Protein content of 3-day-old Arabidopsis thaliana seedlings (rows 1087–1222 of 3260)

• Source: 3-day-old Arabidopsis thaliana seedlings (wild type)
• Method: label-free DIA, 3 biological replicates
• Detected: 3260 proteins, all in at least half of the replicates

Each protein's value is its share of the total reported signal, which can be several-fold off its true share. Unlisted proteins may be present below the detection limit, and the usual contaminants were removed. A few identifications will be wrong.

{"Rank": 1087, "Gene": "CLPR1", "Description": "ATP-dependent Clp protease proteolytic subunit-related protein 1, chloroplastic", "Share (ppm)": 61}
{"Rank": 1088, "Gene": "ALDH5F1", "Description": "Succinate-semialdehyde dehydrogenase, mitochondrial", "Share (ppm)": 61}
{"Rank": 1089, "Gene": "OST3B", "Description": "Probable dolichyl-diphosphooligosaccharide--protein glycosyltransferase subunit 3B", "Share (ppm)": 61}
{"Rank": 1090, "Gene": "PATL1", "Description": "Patellin-1", "Share (ppm)": 61}
{"Rank": 1091, "Gene": "PFK3", "Description": "ATP-dependent 6-phosphofructokinase 3", "Share (ppm)": 61}
{"Rank": 1092, "Gene": "ATS1", "Description": "Glycerol-3-phosphate acyltransferase, chloroplastic", "Share (ppm)": 60}
{"Rank": 1093, "Gene": "GSTU5", "Description": "Glutathione S-transferase U5", "Share (ppm)": 60}
{"Rank": 1094, "Gene": "BETAB-AD", "Description": "Beta-adaptin-like protein B", "Share (ppm)": 60}
{"Rank": 1095, "Gene": "CSN3", "Description": "COP9 signalosome complex subunit 3", "Share (ppm)": 60}
{"Rank": 1096, "Gene": "At1g29670", "Description": "GDSL esterase/lipase At1g29670", "Share (ppm)": 60}
{"Rank": 1097, "Gene": "SBT1.4", "Description": "Subtilisin-like protease SBT1.4", "Share (ppm)": 60}
{"Rank": 1098, "Gene": "At2g18540", "Description": "Vicilin-like seed storage protein At2g18540", "Share (ppm)": 60}
{"Rank": 1099, "Gene": "LON2", "Description": "Lon protease homolog 2, peroxisomal", "Share (ppm)": 60}
{"Rank": 1100, "Gene": "ARPN", "Description": "Basic blue protein", "Share (ppm)": 60}
{"Rank": 1101, "Gene": "LEA", "Description": "Probable dehydrin LEA", "Share (ppm)": 59}
{"Rank": 1102, "Gene": "CAC3", "Description": "Acetyl-coenzyme A carboxylase carboxyl transferase subunit alpha, chloroplastic", "Share (ppm)": 59}
{"Rank": 1103, "Gene": "At2g34460", "Description": "Uncharacterized protein At2g34460, chloroplastic", "Share (ppm)": 59}
{"Rank": 1104, "Gene": "ACO2", "Description": "Aconitate hydratase 2, mitochondrial", "Share (ppm)": 59}
{"Rank": 1105, "Gene": "SMD3A", "Description": "Small nuclear ribonucleoprotein SmD3a", "Share (ppm)": 59}
{"Rank": 1106, "Gene": "OTC", "Description": "Ornithine transcarbamylase, chloroplastic", "Share (ppm)": 59}
{"Rank": 1107, "Gene": "At1g56580", "Description": "(thale cress) hypothetical protein", "Share (ppm)": 59}
{"Rank": 1108, "Gene": "MDH2", "Description": "Malate dehydrogenase 2, cytoplasmic", "Share (ppm)": 59}
{"Rank": 1109, "Gene": "At1g31850", "Description": "Probable methyltransferase PMT20", "Share (ppm)": 59}
{"Rank": 1110, "Gene": "CYP97A3", "Description": "Protein LUTEIN DEFICIENT 5, chloroplastic", "Share (ppm)": 58}
{"Rank": 1111, "Gene": "RABA4B", "Description": "Ras-related protein RABA4b", "Share (ppm)": 58}
{"Rank": 1112, "Gene": "DHAR3", "Description": "Glutathione S-transferase DHAR3, chloroplastic", "Share (ppm)": 58}
{"Rank": 1113, "Gene": "At5g19860", "Description": "Uncharacterized protein", "Share (ppm)": 58}
{"Rank": 1114, "Gene": "TIM9", "Description": "Mitochondrial import inner membrane translocase subunit TIM9", "Share (ppm)": 57}
{"Rank": 1115, "Gene": "PI4KA1", "Description": "Phosphatidylinositol 4-kinase alpha 1", "Share (ppm)": 57}
{"Rank": 1116, "Gene": "GWD3", "Description": "Phosphoglucan, water dikinase, chloroplastic", "Share (ppm)": 57}
{"Rank": 1117, "Gene": "DHS1", "Description": "Phospho-2-dehydro-3-deoxyheptonate aldolase 1, chloroplastic", "Share (ppm)": 57}
{"Rank": 1118, "Gene": "At5g11340", "Description": "Acyl-CoA N-acyltransferases (NAT) superfamily protein", "Share (ppm)": 57}
{"Rank": 1119, "Gene": "LHCA1", "Description": "Chlorophyll a-b binding protein 6, chloroplastic", "Share (ppm)": 57}
{"Rank": 1120, "Gene": "LYSA2", "Description": "Diaminopimelate decarboxylase 2, chloroplastic", "Share (ppm)": 57}
{"Rank": 1121, "Gene": "At2g33590", "Description": "CRL1", "Share (ppm)": 57}
{"Rank": 1122, "Gene": "CJD1", "Description": "Protein CHLOROPLAST J-LIKE DOMAIN 1, chloroplastic", "Share (ppm)": 57}
{"Rank": 1123, "Gene": "UBC36/UBC35", "Description": "Ubiquitin-conjugating enzyme E2 36", "Share (ppm)": 56}
{"Rank": 1124, "Gene": "FAB2", "Description": "Stearoyl-[acyl-carrier-protein] 9-desaturase 7, chloroplastic", "Share (ppm)": 56}
{"Rank": 1125, "Gene": "CYT1", "Description": "Mannose-1-phosphate guanylyltransferase 1", "Share (ppm)": 56}
{"Rank": 1126, "Gene": "PCAP1", "Description": "Plasma membrane-associated cation-binding protein 1", "Share (ppm)": 56}
{"Rank": 1127, "Gene": "SAL1", "Description": "3'(2'),5'-bisphosphate nucleotidase 1", "Share (ppm)": 56}
{"Rank": 1128, "Gene": "CAD1", "Description": "Probable cinnamyl alcohol dehydrogenase 1", "Share (ppm)": 56}
{"Rank": 1129, "Gene": "At3g56460", "Description": "Enoyl reductase (ER) domain-containing protein", "Share (ppm)": 56}
{"Rank": 1130, "Gene": "ADK2", "Description": "Adenylate kinase 3", "Share (ppm)": 56}
{"Rank": 1131, "Gene": "At5g64970", "Description": "Probable mitochondrial adenine nucleotide transporter BTL3", "Share (ppm)": 55}
{"Rank": 1132, "Gene": "PER22", "Description": "Peroxidase 22", "Share (ppm)": 55}
{"Rank": 1133, "Gene": "CHY1", "Description": "3-hydroxyisobutyryl-CoA hydrolase 1", "Share (ppm)": 55}
{"Rank": 1134, "Gene": "VHA-H", "Description": "V-type proton ATPase subunit H", "Share (ppm)": 55}
{"Rank": 1135, "Gene": "CBSX3", "Description": "CBS domain-containing protein CBSX3, mitochondrial", "Share (ppm)": 55}
{"Rank": 1136, "Gene": "At1g26460", "Description": "Pentatricopeptide repeat-containing protein At1g26460, mitochondrial", "Share (ppm)": 55}
{"Rank": 1137, "Gene": "SBT1.8", "Description": "Subtilisin-like protease SBT1.8", "Share (ppm)": 55}
{"Rank": 1138, "Gene": "CYP19-3", "Description": "Peptidyl-prolyl cis-trans isomerase CYP19-3", "Share (ppm)": 55}
{"Rank": 1139, "Gene": "ARL8A/ARL8B", "Description": "ADP-ribosylation factor-like protein 8a", "Share (ppm)": 55}
{"Rank": 1140, "Gene": "TIC55", "Description": "Protein TIC 55, chloroplastic", "Share (ppm)": 54}
{"Rank": 1141, "Gene": "MDAR4", "Description": "Monodehydroascorbate reductase 4, peroxisomal", "Share (ppm)": 54}
{"Rank": 1142, "Gene": "FKBP16-3", "Description": "Peptidyl-prolyl cis-trans isomerase FKBP16-3, chloroplastic", "Share (ppm)": 54}
{"Rank": 1143, "Gene": "RIBA1", "Description": "Bifunctional riboflavin biosynthesis protein RIBA 1, chloroplastic", "Share (ppm)": 54}
{"Rank": 1144, "Gene": "DDB1A", "Description": "DNA damage-binding protein 1a", "Share (ppm)": 54}
{"Rank": 1145, "Gene": "ABCE2", "Description": "ABC transporter E family member 2", "Share (ppm)": 54}
{"Rank": 1146, "Gene": "RPN12A", "Description": "26S proteasome non-ATPase regulatory subunit 8 homolog A", "Share (ppm)": 54}
{"Rank": 1147, "Gene": "CAS1", "Description": "Cycloartenol synthase", "Share (ppm)": 54}
{"Rank": 1148, "Gene": "NTF2", "Description": "Nuclear transport factor 2", "Share (ppm)": 54}
{"Rank": 1149, "Gene": "AT2G37970.1", "Description": "", "Share (ppm)": 53}
{"Rank": 1150, "Gene": "FTSH11", "Description": "ATP-dependent zinc metalloprotease FTSH 11, chloroplastic/mitochondrial", "Share (ppm)": 53}
{"Rank": 1151, "Gene": "OST1B", "Description": "Dolichyl-diphosphooligosaccharide--protein glycosyltransferase subunit 1B", "Share (ppm)": 53}
{"Rank": 1152, "Gene": "PARP3", "Description": "Protein ADP-ribosyltransferase PARP3", "Share (ppm)": 53}
{"Rank": 1153, "Gene": "UGT78D2", "Description": "Flavonol 3-O-glucosyltransferase", "Share (ppm)": 53}
{"Rank": 1154, "Gene": "At4g33360", "Description": "Uncharacterized protein At4g33360", "Share (ppm)": 53}
{"Rank": 1155, "Gene": "OVA4", "Description": "Tryptophan--tRNA ligase, chloroplastic/mitochondrial", "Share (ppm)": 53}
{"Rank": 1156, "Gene": "PUR5", "Description": "Phosphoribosylformylglycinamidine cyclo-ligase, chloroplastic", "Share (ppm)": 53}
{"Rank": 1157, "Gene": "SS1", "Description": "Starch synthase 1, chloroplastic/amyloplastic", "Share (ppm)": 53}
{"Rank": 1158, "Gene": "At5g13030", "Description": "Selenoprotein O", "Share (ppm)": 52}
{"Rank": 1159, "Gene": "AIP1-2", "Description": "Actin-interacting protein 1-2", "Share (ppm)": 52}
{"Rank": 1160, "Gene": "HSP70-2", "Description": "Heat shock 70 kDa protein 2", "Share (ppm)": 52}
{"Rank": 1161, "Gene": "ADF4", "Description": "Actin-depolymerizing factor 4", "Share (ppm)": 52}
{"Rank": 1162, "Gene": "At3g49470", "Description": "Nascent polypeptide-associated complex subunit alpha-like protein 2", "Share (ppm)": 52}
{"Rank": 1163, "Gene": "GAD1", "Description": "Glutamate decarboxylase 1", "Share (ppm)": 52}
{"Rank": 1164, "Gene": "BXL1", "Description": "Beta-D-xylosidase 1", "Share (ppm)": 52}
{"Rank": 1165, "Gene": "CHC2", "Description": "Clathrin heavy chain 2", "Share (ppm)": 52}
{"Rank": 1166, "Gene": "CXE13", "Description": "Probable carboxylesterase 13", "Share (ppm)": 52}
{"Rank": 1167, "Gene": "At1g28350", "Description": "Tyrosine--tRNA ligase 2, cytoplasmic", "Share (ppm)": 51}
{"Rank": 1168, "Gene": "RFC1", "Description": "Replication factor C subunit 1", "Share (ppm)": 51}
{"Rank": 1169, "Gene": "At2g47780", "Description": "REF/SRPP-like protein At2g47780", "Share (ppm)": 51}
{"Rank": 1170, "Gene": "At1g02080", "Description": "Uncharacterized protein At1g02080", "Share (ppm)": 51}
{"Rank": 1171, "Gene": "PIP2-2", "Description": "Aquaporin PIP2-2", "Share (ppm)": 51}
{"Rank": 1172, "Gene": "EXPA9", "Description": "Expansin-A9", "Share (ppm)": 51}
{"Rank": 1173, "Gene": "ESM1", "Description": "GDSL esterase/lipase ESM1", "Share (ppm)": 51}
{"Rank": 1174, "Gene": "RD19A", "Description": "Cysteine protease RD19A", "Share (ppm)": 51}
{"Rank": 1175, "Gene": "SSL8", "Description": "Protein STRICTOSIDINE SYNTHASE-LIKE 8", "Share (ppm)": 51}
{"Rank": 1176, "Gene": "DRP1E", "Description": "Phragmoplastin DRP1E", "Share (ppm)": 51}
{"Rank": 1177, "Gene": "NAD-ME2", "Description": "NAD-dependent malic enzyme 2, mitochondrial", "Share (ppm)": 51}
{"Rank": 1178, "Gene": "TUBB1", "Description": "Tubulin beta-1 chain", "Share (ppm)": 50}
{"Rank": 1179, "Gene": "At4g13780", "Description": "Methionine--tRNA ligase, cytoplasmic", "Share (ppm)": 50}
{"Rank": 1180, "Gene": "NIT2", "Description": "Nitrilase 2", "Share (ppm)": 50}
{"Rank": 1181, "Gene": "TIC40", "Description": "Protein TIC 40, chloroplastic", "Share (ppm)": 50}
{"Rank": 1182, "Gene": "HCF101", "Description": "Fe-S cluster assembly factor HCF101, chloroplastic", "Share (ppm)": 50}
{"Rank": 1183, "Gene": "PFP-BETA1", "Description": "Pyrophosphate--fructose 6-phosphate 1-phosphotransferase subunit beta 1", "Share (ppm)": 50}
{"Rank": 1184, "Gene": "FPS1", "Description": "Farnesyl pyrophosphate synthase 1, mitochondrial", "Share (ppm)": 50}
{"Rank": 1185, "Gene": "RPS29A", "Description": "Small ribosomal subunit protein uS14z/uS14y/uS14x", "Share (ppm)": 50}
{"Rank": 1186, "Gene": "MNS1", "Description": "Mannosyl-oligosaccharide 1,2-alpha-mannosidase MNS1", "Share (ppm)": 49}
{"Rank": 1187, "Gene": "BCCP1", "Description": "Biotin carboxyl carrier protein of acetyl-CoA carboxylase 1, chloroplastic", "Share (ppm)": 49}
{"Rank": 1188, "Gene": "NADP-ME4", "Description": "NADP-dependent malic enzyme 4, chloroplastic", "Share (ppm)": 49}
{"Rank": 1189, "Gene": "At2g21620", "Description": "(thale cress) hypothetical protein", "Share (ppm)": 49}
{"Rank": 1190, "Gene": "TGG2", "Description": "Myrosinase 2", "Share (ppm)": 49}
{"Rank": 1191, "Gene": "PRS4", "Description": "Ribose-phosphate pyrophosphokinase 4", "Share (ppm)": 49}
{"Rank": 1192, "Gene": "At2g34560", "Description": "(thale cress) hypothetical protein", "Share (ppm)": 49}
{"Rank": 1193, "Gene": "ND2", "Description": "NADH-ubiquinone oxidoreductase chain 2", "Share (ppm)": 49}
{"Rank": 1194, "Gene": "MORF2", "Description": "Multiple organellar RNA editing factor 2, chloroplastic", "Share (ppm)": 49}
{"Rank": 1195, "Gene": "FKBP62", "Description": "Peptidyl-prolyl cis-trans isomerase FKBP62", "Share (ppm)": 49}
{"Rank": 1196, "Gene": "TIF3K1", "Description": "Eukaryotic translation initiation factor 3 subunit K", "Share (ppm)": 49}
{"Rank": 1197, "Gene": "LTPG1", "Description": "Non-specific lipid transfer protein GPI-anchored 1", "Share (ppm)": 49}
{"Rank": 1198, "Gene": "ECI2", "Description": "Enoyl-CoA delta isomerase 2, peroxisomal", "Share (ppm)": 49}
{"Rank": 1199, "Gene": "CBR1", "Description": "NADH--cytochrome b5 reductase 1", "Share (ppm)": 49}
{"Rank": 1200, "Gene": "RAD23D", "Description": "Ubiquitin receptor RAD23d", "Share (ppm)": 49}
{"Rank": 1201, "Gene": "At5g66530", "Description": "glucose-6-phosphate 1-epimerase", "Share (ppm)": 49}
{"Rank": 1202, "Gene": "At4g28440", "Description": "Uncharacterized protein At4g28440", "Share (ppm)": 49}
{"Rank": 1203, "Gene": "RCCR", "Description": "Red chlorophyll catabolite reductase, chloroplastic", "Share (ppm)": 49}
{"Rank": 1204, "Gene": "At4g27700", "Description": "Rhodanese-like domain-containing protein 14, chloroplastic", "Share (ppm)": 49}
{"Rank": 1205, "Gene": "HSP70-8", "Description": "Heat shock 70 kDa protein 8", "Share (ppm)": 49}
{"Rank": 1206, "Gene": "XTH4", "Description": "Xyloglucan endotransglucosylase/hydrolase protein 4", "Share (ppm)": 48}
{"Rank": 1207, "Gene": "At4g21580", "Description": "Enoyl reductase (ER) domain-containing protein", "Share (ppm)": 48}
{"Rank": 1208, "Gene": "At4g30010", "Description": "AT4g30010/F6G3_40", "Share (ppm)": 48}
{"Rank": 1209, "Gene": "GYRBM", "Description": "DNA gyrase subunit B, mitochondrial", "Share (ppm)": 48}
{"Rank": 1210, "Gene": "FOLD2", "Description": "Bifunctional protein FolD 2", "Share (ppm)": 48}
{"Rank": 1211, "Gene": "At5g14260", "Description": "Uncharacterized protein At5g14260", "Share (ppm)": 48}
{"Rank": 1212, "Gene": "At4g30330", "Description": "Small nuclear ribonucleoprotein E", "Share (ppm)": 48}
{"Rank": 1213, "Gene": "KAT5", "Description": "3-ketoacyl-CoA thiolase 5, peroxisomal", "Share (ppm)": 48}
{"Rank": 1214, "Gene": "MP3", "Description": "Probable steroid-binding protein 3", "Share (ppm)": 48}
{"Rank": 1215, "Gene": "At5g65750", "Description": "2-oxoglutarate dehydrogenase, E1 component", "Share (ppm)": 48}
{"Rank": 1216, "Gene": "AT1G49670.1", "Description": "", "Share (ppm)": 48}
{"Rank": 1217, "Gene": "At2g39080", "Description": "Uncharacterized protein At2g39080", "Share (ppm)": 48}
{"Rank": 1218, "Gene": "RPL30B", "Description": "Large ribosomal subunit protein eL30y", "Share (ppm)": 47}
{"Rank": 1219, "Gene": "CYN", "Description": "Cyanate hydratase", "Share (ppm)": 47}
{"Rank": 1220, "Gene": "At3g58450", "Description": "(thale cress) hypothetical protein", "Share (ppm)": 47}
{"Rank": 1221, "Gene": "DHQS", "Description": "3-dehydroquinate synthase, chloroplastic", "Share (ppm)": 47}
{"Rank": 1222, "Gene": "TIF4A-2", "Description": "Eukaryotic initiation factor 4A-2", "Share (ppm)": 47}